## Mus musculus Dcaf10, DDB1- and CUL4-associated factor 10

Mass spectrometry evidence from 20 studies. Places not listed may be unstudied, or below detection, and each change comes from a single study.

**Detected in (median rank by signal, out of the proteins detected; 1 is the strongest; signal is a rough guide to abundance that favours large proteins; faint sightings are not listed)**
  MIN6 cells — #3500 of 8300 (1 study)
  blood progenitor cells — #4400 of 8300 (1 study)
  bone marrow inflammatory monocytes — #4300 of 6700 (1 study)
  spermatocytes — #4500 of 7000 (1 study)
  cultured microglia — #4700 of 7000 (1 study)
  spinal cord macrophages — #5700 of 8400 (1 study)
  brain — #6100 of 9400 (3 studies, 1500 to 6700)

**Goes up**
  cytoplasmic fraction of livers from 3-month-old C57BL/6 mice; hepatocyte-specific Atg7 knockout vs control: 2.6-fold
  oocytes isolated from mouse ovaries; postnatal day 5 vs day 2: 2.1-fold (n=6)

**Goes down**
  primary B cells from mouse lymph nodes, activated in culture; rapamycin vs no rapamycin, both with anti-IgM + anti-CD40 + IL-4: quantified only in IgM+CD40+IL-4 (n=3)
  CD19+ B cells sorted from lymph nodes of adult C57BL/6 mice; LPS and IL-4 (24 h) vs naive: 2.8-fold (n=3)
  mouse embryonic fibroblasts with wild-type eIF2α (S/S); 200 nM halofuginone (5 h) vs untreated, in eIF2α S/S cells: 1.3-fold (n=2)
  mouse EPP2 pancreatic cancer cells with doxycycline-induced Cas9; 50 nM rapamycin (40 h) vs DMSO in Elp3 knockout cells: 1.5-fold (n=5)
  cytoplasmic fraction of livers from 3-month-old C57BL/6 mice; p62 T352A knock-in vs p62 wild type, both with hepatocyte Atg7 knockout: 2.9-fold
  cultured primary mouse mast cells; IL-4 and IL-33 vs untreated: 1.5-fold (n=4)
  cultured primary mouse mast cells; IgE, IL-4 and IL-33 vs untreated: 1.7-fold (n=4)

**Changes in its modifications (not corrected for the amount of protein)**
  S356 phosphorylation (A2AKB9): Erk1-knockout, Erk2-null mouse embryonic stem cells expressing analogue-sensitive Erk2 Q103A and inducible cRAF-ErT2; 1-NM-PP1 vs DMSO pretreatment, both with 4OHT induction: 1.7-fold lower (n=3)
  S356 phosphorylation (A2AKB9): hippocampus of adult male C57BL/6N mice; pilocarpine-induced status epilepticus vs mock treatment, both 4 h after, diazepam given to both: 1.3-fold lower (n=4)
  S50 phosphorylation (A2AKB9): mouse Ba/F3 cells expressing FLT3-ITD with the insertion in the juxtamembrane domain; quizartinib (24 h) vs untreated: 2.6-fold lower (n=4)
  S57 phosphorylation (A2AKB9): mouse Ba/F3 pro-B cells expressing JAK2; JAK2 V617F vs wild-type JAK2, both untreated: 4-fold higher (n=4)
  S8 phosphorylation (A2AKB9): mouse Ba/F3 pro-B cells expressing JAK2; JAK2 V617F vs wild-type JAK2, both untreated: 3.1-fold higher (n=4)
  S98 phosphorylation (A2AKB9): mouse 3T3-L1 adipocytes differentiated in culture; dexamethasone vs untreated, both insulin-stimulated: 2.3-fold higher (n=4)
  S98 phosphorylation (A2AKB9): mouse 3T3-L1 adipocytes differentiated in culture; dexamethasone vs untreated, both unstimulated: 2.3-fold higher (n=4)